## HHO1 (Histone H1), Saccharomyces cerevisiae

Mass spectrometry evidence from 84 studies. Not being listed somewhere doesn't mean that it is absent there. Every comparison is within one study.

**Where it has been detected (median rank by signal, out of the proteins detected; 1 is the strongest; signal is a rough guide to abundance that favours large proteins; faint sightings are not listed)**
• cultured cells	rank 970 of 3300 (68 studies, middle half 780 to 1200)
• meiotic cells	rank 1100 of 2600 (1 study)
• colonies	rank 1300 of 2500 (1 study)

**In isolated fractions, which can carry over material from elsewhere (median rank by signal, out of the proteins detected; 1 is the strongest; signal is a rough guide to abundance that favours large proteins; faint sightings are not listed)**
• cultured cells, 24,000 g pellet	rank 210 of 3400 (1 study)
• cultured cells, chromatin	rank 250 of 4300 (2 studies, 240 to 250)
• cultured cells, crude membranes	rank 230 of 3500 (1 study)
• cultured cells, 78,000 g pellet	rank 210 of 2800 (1 study)
• cultured cells, 12,000 g pellet	rank 250 of 3600 (1 study)
• cultured cells, 6,000 g pellet	rank 300 of 4000 (1 study)
• cultured cells, 1,000 g pellet	rank 310 of 3900 (1 study)
• cultured cells, 3,000 g pellet	rank 390 of 3900 (1 study)
• cultured cells, nucleus	rank 640 of 3400 (2 studies, 530 to 750)
• cultured cells, cytosol	rank 670 of 2600 (1 study)
• cultured cells, mitochondria	rank 950 of 3500 (2 studies, 740 to 1200)

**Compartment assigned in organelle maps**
• nucleus	yeast cells

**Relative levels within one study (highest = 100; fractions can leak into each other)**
• fractions of cultured cells: crude membranes 100, whole 46, ER membranes, Rtn1 immunoisolation 23, carbonate-washed membranes 17
• fractions of cultured cells: 78,000 g pellet 100, 24,000 g pellet 95, 1,000 g pellet 93, 6,000 g pellet 79, down to cytosol 23

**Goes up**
• whi2 deletion vs wild type [Saccharomyces cerevisiae P1 strain colonies grown 4 days on GMA medium]: 1.6-fold (n=3)
• nitrogen limitation (C/N 30) vs carbon limitation [Saccharomyces cerevisiae chemostat cultures at dilution rate 0.2 per hour]: 2-fold (n=2)
• nitrogen limitation (C/N 50) vs carbon limitation [Saccharomyces cerevisiae chemostat cultures at dilution rate 0.2 per hour]: 2.3-fold (n=2)
• nitrogen limitation (C/N 115) vs carbon limitation [Saccharomyces cerevisiae chemostat cultures at dilution rate 0.2 per hour]: 3-fold (n=2)
• 10 h vs 0 h in sporulation medium [diploid SK1 budding yeast cells]: 2.2-fold (n=3)

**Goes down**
• tunicamycin (4 h) vs untreated [wild-type Saccharomyces cerevisiae cells grown in SCD medium]: 2.1-fold (n=4)
• NatA knockout vs wild type, both grown on glycerol [BY4741 yeast cells]: 1.5-fold (n=3)
• Zeocin vs untreated, in wild-type cells [chromatin fraction of alpha-factor G1-arrested Saccharomyces cerevisiae cells]: 2.7-fold (n=3)
• Zeocin vs untreated, in wild-type cells [whole-cell extract of alpha-factor G1-arrested Saccharomyces cerevisiae cells]: 1.3-fold (n=3)
• Q97-GFP vs Q25-GFP expression for 4.5 h in GAL-Mia40 cells [NP-40-soluble fraction of Saccharomyces cerevisiae cells]: 1.6-fold (n=3)
• 42 °C for 60 min vs 25 °C, Hsf1-depleted Msn2/4-deleted cells [Saccharomyces cerevisiae cells]: 2.4-fold (n=3)
• 37 °C for 60 min vs 25 °C, Hsf1-depleted Msn2/4-deleted cells [Saccharomyces cerevisiae cells]: 2.2-fold (n=3)
• Hsf1 depletion with Msn2/Msn4 deletion vs wild type, at 37 °C for 60 min [Saccharomyces cerevisiae cells]: 1.9-fold (n=3)
• 42 °C for 30 min vs 25 °C, Hsf1-depleted Msn2/4-deleted cells [Saccharomyces cerevisiae anchor-away strain cells]: 1.6-fold (n=3)
• rrp6 deletion vs wild type, both naive [Saccharomyces cerevisiae BY4741 rrp6 deletion cells vs Saccharomyces cerevisiae BY4741 wild-type cells]: 1.7-fold (n=4)
• desiccated and rehydrated soluble fraction vs total lysate [clarified lysate of Saccharomyces cerevisiae BY4742 cells from log-phase culture]: 2.1-fold (n=3)
• 8 mM DTT (2 h) vs untreated [whole-cell homogenate of Saccharomyces cerevisiae (strain SSY122) cells grown in SCD medium]: 1.5-fold (n=3)
• ethanol vs glucose as carbon source, wild type [Saccharomyces cerevisiae cells]: 2.2-fold (n=4)
• 37 °C vs 23 °C in wild type [mitochondria isolated from Saccharomyces cerevisiae YPH499 cells]: 1.7-fold (n=4)

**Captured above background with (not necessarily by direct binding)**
• Sgo1-6His-3Flag pull-down vs untagged control [affinity purifications of Sgo1-6His-3Flag from Saccharomyces cerevisiae cells arrested in benomyl vs affinity purifications from Saccharomyces cerevisiae cells arrested in benomyl]: 5.3-fold (n=3)
• Nhp2-myc pull-down vs control pull-down [anti-myc immunoprecipitates from Saccharomyces cerevisiae cells]: quantified only in Nhp2-myc IP (n=3)
• Lsm7-TAP pull-down vs total extract [TAP-tag purifications from Saccharomyces cerevisiae cells vs total protein extract of Saccharomyces cerevisiae cells]: quantified only in Lsm7 pull-down (n=3)
• TurboID-V5-Rts3 vs TurboID-V5-Envy [streptavidin pull-downs from biotin-labelled Saccharomyces cerevisiae cells treated with rapamycin (200 ng/ml, 30 min)]: 2.2-fold (n=3)
• Phb2-FLAG pull-down vs untagged wild-type control, LDS elution [anti-FLAG pull-downs from lysed mitochondria of Saccharomyces cerevisiae]: 3.1-fold (n=3)

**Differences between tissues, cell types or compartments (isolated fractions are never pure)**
• Elo3-isolated ER membranes vs whole cell lysate [Saccharomyces cerevisiae cells expressing Elo3 bait grown in SCD complete medium]: 6.2-fold lower (n=3)
• Rtn1-isolated ER membranes vs whole cell lysate [Saccharomyces cerevisiae cells expressing Rtn1 bait grown in SCD complete medium]: 4.9-fold lower (n=3)

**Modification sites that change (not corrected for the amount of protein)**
• S130 phosphorylation (P53551): starvation vs exponential growth [Saccharomyces cerevisiae BY4741 cells]: 3.1-fold higher (n=2)
• S173 phosphorylation (P53551): nocodazole mitotic arrest (90 min) vs early S-phase (30 min) after release from G1 [W303 Saccharomyces cerevisiae cells synchronized in G1 with alpha factor and released]: 1.4-fold lower (n=3)
• S174 phosphorylation (P53551): nocodazole mitotic arrest (90 min) vs early S-phase (30 min) after release from G1 [W303 Saccharomyces cerevisiae cells synchronized in G1 with alpha factor and released]: 1.3-fold lower (n=3)
• S174 phosphorylation (P53551): 8 days of starvation vs exponential growth, both untreated [Saccharomyces cerevisiae cells grown in SD medium]: 3-fold higher (n=3)
• S174 phosphorylation (P53551): starvation vs exponential growth [Saccharomyces cerevisiae BY4741 cells]: 9-fold higher (n=2)